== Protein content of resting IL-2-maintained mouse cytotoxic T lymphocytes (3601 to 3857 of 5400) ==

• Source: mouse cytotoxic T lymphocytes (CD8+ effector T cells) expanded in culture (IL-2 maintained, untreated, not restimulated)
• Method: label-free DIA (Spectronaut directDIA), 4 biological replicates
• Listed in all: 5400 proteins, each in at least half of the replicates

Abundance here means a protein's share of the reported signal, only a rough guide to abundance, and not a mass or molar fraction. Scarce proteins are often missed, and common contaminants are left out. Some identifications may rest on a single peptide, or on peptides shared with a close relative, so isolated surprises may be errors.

rank	gene	protein name	share (ppm)
3601	Cox20	Cytochrome c oxidase assembly protein COX20, mitochondrial	7
3602	Mecr	Enoyl-[acyl-carrier-protein] reductase, mitochondrial	7
3603	Dpm3	Dolichol-phosphate mannosyltransferase subunit 3	7
3604	Srbd1	S1 RNA-binding domain-containing protein 1	7
3605	Q3TQI7	Splicing factor C9orf78 homolog	6.9
3606	Ikbkg	NF-kappa-B essential modulator	6.9
3607	Ethe1	Persulfide dioxygenase ETHE1, mitochondrial	6.9
3608	Mrps17	Small ribosomal subunit protein uS17m	6.9
3609	Ttc5	Tetratricopeptide repeat protein 5	6.9
3610	Tbl1x	F-box-like/WD repeat-containing protein TBL1X	6.9
3611	Rps6ka4	Ribosomal protein S6 kinase alpha-4	6.9
3612	Washc1	WASH complex subunit 1	6.9
3613	Gopc	Golgi-associated PDZ and coiled-coil motif-containing protein	6.9
3614	Tmx2	Thioredoxin-related transmembrane protein 2	6.9
3615	Ehbp1l1	EH domain-binding protein 1-like protein 1	6.9
3616	Smyd3	Histone-lysine N-methyltransferase SMYD3	6.9
3617	Mtpap	Poly(A) RNA polymerase, mitochondrial	6.8
3618	Smc5	Structural maintenance of chromosomes protein 5	6.8
3619	Utp25	U3 small nucleolar RNA-associated protein 25 homolog	6.8
3620	Cpt1a	Carnitine O-palmitoyltransferase 1, liver isoform	6.8
3621	Gns	N-acetylglucosamine-6-sulfatase	6.8
3622	Mrpl38	Large ribosomal subunit protein mL38	6.8
3623	mt-Co3	Cytochrome c oxidase subunit 3	6.8
3624	Alg8	Dolichyl pyrophosphate Glc1Man9GlcNAc2 alpha-1,3-glucosyltransferase	6.8
3625	Prorsd1	Prolyl-tRNA synthetase associated domain-containing protein 1	6.8
3626	Spg21	Maspardin	6.8
3627	Wac	WW domain-containing adapter protein with coiled-coil	6.8
3628	Qtrt1	Queuine tRNA-ribosyltransferase catalytic subunit 1	6.8
3629	Cxxc1	CXXC-type zinc finger protein 1	6.8
3630	Cdca7l	Cell division cycle-associated 7-like protein	6.8
3631	Cyria	CYFIP-related Rac1 interactor A	6.7
3632	Armc1	Armadillo repeat-containing protein 1	6.7
3633	Pias4	E3 SUMO-protein ligase PIAS4	6.7
3634	Slc12a4	Solute carrier family 12 member 4	6.7
3635	Dhx33	ATP-dependent RNA helicase DHX33	6.7
3636	Abt1	Activator of basal transcription 1	6.7
3637	Orc5	Origin recognition complex subunit 5	6.7
3638	Cog3	Conserved oligomeric Golgi complex subunit 3	6.7
3639	Slc66a3	Solute carrier family 66 member 3	6.7
3640	Smap1	Stromal membrane-associated protein 1	6.7
3641	Use1	Vesicle transport protein USE1	6.7
3642	Ttf2	Transcription termination factor 2	6.7
3643	Scrib	Protein scribble homolog	6.7
3644	Inpp1	Inositol polyphosphate 1-phosphatase	6.7
3645	Zfp36l2	mRNA decay activator protein ZFP36L2	6.7
3646	Ftsj1	tRNA (cytidine(32)/guanosine(34)-2'-O)-methyltransferase	6.7
3647	Taco1	Translational activator of cytochrome c oxidase 1	6.7
3648	Taf6	Transcription initiation factor TFIID subunit 6	6.6
3649	Mtmr6	Phosphatidylinositol-3,5-bisphosphate 3-phosphatase MTMR6	6.6
3650	Dennd11	DENN domain-containing protein 11	6.6
3651	Parg	Poly(ADP-ribose) glycohydrolase	6.6
3652	Lmf1	Lipase maturation factor 1	6.6
3653	Cd37	Leukocyte antigen CD37	6.6
3654	Map1lc3b	Microtubule-associated protein 1 light chain 3 beta	6.6
3655	Nfya	Nuclear transcription factor Y subunit alpha	6.6
3656	Nfkbid	NF-kappa-B inhibitor delta	6.6
3657	Bub1b	Mitotic checkpoint serine/threonine-protein kinase BUB1 beta	6.6
3658	Ylpm1	YLP motif-containing protein 1	6.6
3659	Macroh2a2	Core histone macro-H2A.2	6.5
3660	Agl	Amylo-1,6-glucosidase, 4-alpha-glucanotransferase	6.5
3661	Gcdh	Glutaryl-CoA dehydrogenase, mitochondrial	6.5
3662	Tomm20	Mitochondrial import receptor subunit TOM20 homolog	6.5
3663	Rrp15	RRP15-like protein	6.5
3664	Bcl11b	B-cell lymphoma/leukemia 11B	6.5
3665	Arfgap3	ADP-ribosylation factor GTPase-activating protein 3	6.5
3666	Map4k2	Mitogen-activated protein kinase kinase kinase kinase 2	6.5
3667	Fto	Alpha-ketoglutarate-dependent dioxygenase FTO	6.5
3668	Mrps16	Small ribosomal subunit protein bS16m	6.5
3669	Sik3	Serine/threonine-protein kinase SIK3	6.5
3670	Aamp	Angio-associated migratory protein	6.5
3671	H2-T23	H-2 class I histocompatibility antigen, D-37 alpha chain	6.5
3672	Ppm1h	Protein phosphatase 1H	6.5
3673	Csnk1d	Casein kinase I isoform delta	6.5
3674	Mrps6	Small ribosomal subunit protein bS6m	6.5
3675	Traf1	TNF receptor-associated factor 1	6.5
3676	Cntrl	Centriolin	6.5
3677	Pdcd1	Programmed cell death protein 1	6.5
3678	Ssna1	Microtubule nucleation factor SSNA1	6.5
3679	Tor1a	Torsin-1A	6.4
3680	Wdr70	WD repeat-containing protein 70	6.4
3681	Spast	Spastin	6.4
3682	Dvl2	Segment polarity protein dishevelled homolog DVL-2	6.4
3683	Mrpl47	Large ribosomal subunit protein uL29m	6.4
3684	Lemd3	Inner nuclear membrane protein Man1	6.4
3685	Ints12	Integrator complex subunit 12	6.4
3686	Tmx4	Thioredoxin-related transmembrane protein 4	6.4
3687	Gtf3c4	General transcription factor 3C polypeptide 4	6.4
3688	Dda1	DET1- and DDB1-associated protein 1	6.4
3689	Mrpl58	Large ribosomal subunit protein mL62	6.4
3690	Glmp	Glycosylated lysosomal membrane protein	6.4
3691	Ssr2	Translocon-associated protein subunit beta	6.4
3692	Mrpl53	Large ribosomal subunit protein mL53	6.4
3693	Ercc2	General transcription and DNA repair factor IIH helicase subunit XPD	6.3
3694	Nudt14	Uridine diphosphate glucose pyrophosphatase NUDT14	6.3
3695	Ube2e1	Ubiquitin-conjugating enzyme E2 E1	6.3
3696	Tssc4	U5 small nuclear ribonucleoprotein TSSC4	6.3
3697	Snapin	SNARE-associated protein Snapin	6.3
3698	Maea	E3 ubiquitin-protein transferase MAEA	6.3
3699	Gosr2	Golgi SNAP receptor complex member 2	6.3
3700	Cetn3	Centrin-3	6.3
3701	Ddx55	ATP-dependent RNA helicase DDX55	6.3
3702	Scamp2	Secretory carrier-associated membrane protein 2	6.3
3703	Mier1	Mesoderm induction early response protein 1	6.2
3704	Ncf4	Neutrophil cytosol factor 4	6.2
3705	Stx8	Syntaxin-8	6.2
3706	Gpn1	GPN-loop GTPase 1	6.2
3707	Ehmt1	Histone-lysine N-methyltransferase EHMT1	6.2
3708	Atf1	Cyclic AMP-dependent transcription factor ATF-1	6.2
3709	Jagn1	Protein jagunal homolog 1	6.2
3710	Gcsh	Glycine cleavage system H protein, mitochondrial	6.2
3711	Erbin	Erbin	6.2
3712	Yipf3	Protein YIPF3	6.2
3713	Wdr89	WD repeat-containing protein 89	6.2
3714	Tpm1	Tropomyosin alpha-1 chain	6.2
3715	Smg8	Nonsense-mediated mRNA decay factor SMG8	6.2
3716	Inhca	Inhibitor of carbonic anhydrase	6.2
3717	Rhot1	Mitochondrial Rho GTPase 1	6.2
3718	Ak6	Adenylate kinase isoenzyme 6	6.2
3719	Gtf2h2	General transcription factor IIH subunit 2	6.2
3720	Ubqln4	Ubiquilin-4	6.1
3721	Med14	Mediator of RNA polymerase II transcription subunit 14	6.1
3722	Topbp1	DNA topoisomerase 2-binding protein 1	6.1
3723	Coil	Coilin	6.1
3724	Vamp7	Vesicle-associated membrane protein 7	6.1
3725	Cfap36	Cilia- and flagella-associated protein 36	6.1
3726	Nucb2	Nucleobindin-2	6.1
3727	Chek1	Serine/threonine-protein kinase Chk1	6.1
3728	Usp38	Ubiquitin carboxyl-terminal hydrolase 38	6.1
3729	Creb1	Cyclic AMP-responsive element-binding protein 1	6.1
3730	Myd88	Myeloid differentiation primary response protein MyD88	6.1
3731	Adam10	Disintegrin and metalloproteinase domain-containing protein 10	6.1
3732	Chuk	Inhibitor of nuclear factor kappa-B kinase subunit alpha	6.1
3733	DSCC1	Sister chromatid cohesion protein DCC1	6.1
3734	Espn	Espin	6
3735	Dynll2	Dynein light chain 2, cytoplasmic	6
3736	Pcyt1a	Choline-phosphate cytidylyltransferase A	6
3737	Tpp1	Tripeptidyl-peptidase 1	6
3738	Kdelr2	ER lumen protein-retaining receptor 2	6
3739	Leprotl1	Leptin receptor overlapping transcript-like 1	6
3740	Sdr39u1	Epimerase family protein SDR39U1	6
3741	Plaat3	Phospholipase A and acyltransferase 3	6
3742	Arl8b	ADP-ribosylation factor-like protein 8B	6
3743	Nfs1	Cysteine desulfurase	6
3744	Leo1	RNA polymerase-associated protein LEO1	6
3745	Stambpl1	AMSH-like protease	6
3746	Trmt1	tRNA (guanine(26)-N(2))-dimethyltransferase	6
3747	Med17	Mediator of RNA polymerase II transcription subunit 17	5.9
3748	Atp6v0c	V-type proton ATPase 16 kDa proteolipid subunit c	5.9
3749	Spp1	Osteopontin	5.9
3750	Exoc5	Exocyst complex component 5	5.9
3751	Rgs3	Regulator of G-protein signaling 3	5.9
3752	Ate1	Arginyl-tRNA--protein transferase 1	5.9
3753	Szrd1	SUZ RNA-binding domain-containing	5.9
3754	Ube2q1	Ubiquitin-conjugating enzyme E2 Q1	5.9
3755	Vps13a	Intermembrane lipid transfer protein VPS13A	5.9
3756	Tmem9b	Transmembrane protein 9B	5.9
3757	Zfpl1	Zinc finger protein-like 1	5.9
3758	Ift25	Intraflagellar transport protein 25 homolog	5.9
3759	Carhsp1	Calcium-regulated heat stable protein 1	5.9
3760	Cnpy3	Protein canopy homolog 3	5.9
3761	Atad5	ATPase family AAA domain-containing protein 5	5.9
3762	Kdm5a	Lysine-specific demethylase 5A	5.9
3763	Dph7	Diphthine methyltransferase	5.9
3764	Samd9l	Sterile alpha motif domain-containing protein 9-like	5.9
3765	Ythdc2	3'-5' RNA helicase YTHDC2	5.8
3766	Gclc	Glutamate--cysteine ligase catalytic subunit	5.8
3767	Endog	Endonuclease G, mitochondrial	5.8
3768	Ppp1r12c	Protein phosphatase 1 regulatory subunit 12C	5.8
3769	Xpnpep3	Xaa-Pro aminopeptidase 3	5.8
3770	Sit1	Signaling threshold-regulating transmembrane adapter 1	5.8
3771	Dnajc21	DnaJ homolog subfamily C member 21	5.8
3772	Adar	Double-stranded RNA-specific adenosine deaminase	5.8
3773	Dipk2a	Divergent protein kinase domain 2A	5.8
3774	Khnyn	Protein KHNYN	5.7
3775	Rida	2-iminobutanoate/2-iminopropanoate deaminase	5.7
3776	Chd7	Chromodomain-helicase-DNA-binding protein 7	5.7
3777	Orc2	Origin recognition complex subunit 2	5.7
3778	Haus3	HAUS augmin-like complex subunit 3	5.7
3779	Cyth1	Cytohesin-1	5.7
3780	Haao	3-hydroxyanthranilate 3,4-dioxygenase	5.7
3781	Pcif1	mRNA (2'-O-methyladenosine-N(6)-)-methyltransferase	5.7
3782	Commd8	COMM domain-containing protein 8	5.7
3783	Strn3	Striatin-3	5.7
3784	Rad51ap1	RAD51-associated protein 1	5.7
3785	Pdhx	Pyruvate dehydrogenase protein X component, mitochondrial	5.7
3786	Rad18	E3 ubiquitin-protein ligase RAD18	5.7
3787	Stx18	Syntaxin-18	5.7
3788	Cnot7	CCR4-NOT transcription complex subunit 7	5.7
3789	Mrpl44	Large ribosomal subunit protein mL44	5.7
3790	Ring1	E3 ubiquitin-protein ligase RING1	5.7
3791	Dennd4b	DENN domain-containing protein 4B	5.7
3792	Naglu	Alpha-N-acetylglucosaminidase	5.6
3793	Gng2	Guanine nucleotide-binding protein G(I)/G(S)/G(O) subunit gamma-2	5.6
3794	Jak1	Tyrosine-protein kinase JAK1	5.6
3795	Lsg1	Large subunit GTPase 1 homolog	5.6
3796	Mlh1	DNA mismatch repair protein Mlh1	5.6
3797	Marcks	Myristoylated alanine-rich C-kinase substrate	5.6
3798	Ints14	Integrator complex subunit 14	5.6
3799	Flad1	FAD synthase	5.6
3800	Atg5	Autophagy protein 5	5.6
3801	Serinc3	Serine incorporator 3	5.6
3802	Mob2	MOB kinase activator 2	5.6
3803	Castor1	Cytosolic arginine sensor for mTORC1 subunit 1	5.6
3804	Polr2j	DNA-directed RNA polymerase II subunit RPB11	5.5
3805	Dnajc15	DnaJ homolog subfamily C member 15	5.5
3806	Mgat1	Alpha-1,3-mannosyl-glycoprotein 2-beta-N-acetylglucosaminyltransferase	5.5
3807	Bcl2l1	Bcl-2-like protein 1	5.5
3808	Ovca2	Esterase OVCA2	5.5
3809	Nsmce2	E3 SUMO-protein ligase NSE2	5.5
3810	Fam169b	Protein FAM169B	5.5
3811	Utp11	Probable U3 small nucleolar RNA-associated protein 11	5.5
3812	Jaml	Junctional adhesion molecule-like	5.5
3813	Kti12	Protein KTI12 homolog	5.4
3814	Aga	N(4)-(beta-N-acetylglucosaminyl)-L-asparaginase	5.4
3815	Sytl1	Synaptotagmin-like protein 1	5.4
3816	Trim59	Tripartite motif-containing protein 59	5.4
3817	Tma16	Translation machinery-associated protein 16	5.4
3818	Arsb	Arylsulfatase B	5.4
3819	Tdp1	Tyrosyl-DNA phosphodiesterase 1	5.4
3820	Cpped1	Serine/threonine-protein phosphatase CPPED1	5.4
3821	Crmp1	Dihydropyrimidinase-related protein 1	5.4
3822	Rpp40	Ribonuclease P protein subunit p40	5.4
3823	Phox2b	Paired mesoderm homeobox protein 2B	5.4
3824	Sirt1	NAD-dependent protein deacetylase sirtuin-1	5.4
3825	Ldah	Lipid droplet-associated hydrolase	5.4
3826	Pcnt	Pericentrin	5.4
3827	Fadd	FAS-associated death domain protein	5.4
3828	Strbp	Spermatid perinuclear RNA-binding protein	5.4
3829	Gpr89	Golgi pH regulator	5.4
3830	Dmap1	DNA methyltransferase 1-associated protein 1	5.4
3831	Evi2b	Protein EVI2B	5.3
3832	Dguok	Deoxyguanosine kinase, mitochondrial	5.3
3833	Tbc1d13	TBC1 domain family member 13	5.3
3834	Lrch1	Leucine-rich repeat and calponin homology domain-containing protein 1	5.3
3835	Vps4a	Vacuolar protein sorting-associated protein 4A	5.3
3836	Tbcel	Tubulin-specific chaperone cofactor E-like protein	5.3
3837	Ankmy2	Ankyrin repeat and MYND domain-containing protein 2	5.3
3838	Gatd1	Glutamine amidotransferase-like class 1 domain-containing protein 1	5.3
3839	Psmb5	Proteasome subunit beta type-5	5.3
3840	Nsun5	28S rRNA (cytosine-C(5))-methyltransferase	5.3
3841	Nfkbib	NF-kappa-B inhibitor beta	5.3
3842	Ppcs	Phosphopantothenate--cysteine ligase	5.3
3843	Commd5	COMM domain-containing protein 5	5.3
3844	Pofut1	GDP-fucose protein O-fucosyltransferase 1	5.3
3845	Grk3	G protein-coupled receptor kinase 3	5.3
3846	Pusl1	tRNA pseudouridine synthase-like 1	5.3
3847	Pla2g12a	Group XIIA secretory phospholipase A2	5.2
3848	Anln	Anillin	5.2
3849	Gnl3l	Guanine nucleotide-binding protein-like 3-like protein	5.2
3850	Parp10	Protein mono-ADP-ribosyltransferase PARP10	5.2
3851	Mug1	Murinoglobulin-1	5.2
3852	Os9	Protein OS-9	5.2
3853	Cyb5r1	NADH-cytochrome b5 reductase 1	5.2
3854	Zfp36l1	mRNA decay activator protein ZFP36L1	5.2
3855	Terf2	Telomeric repeat-binding factor 2	5.2
3856	Rab9a	Ras-related protein Rab-9A	5.2
3857	Eaf1	ELL-associated factor 1	5.2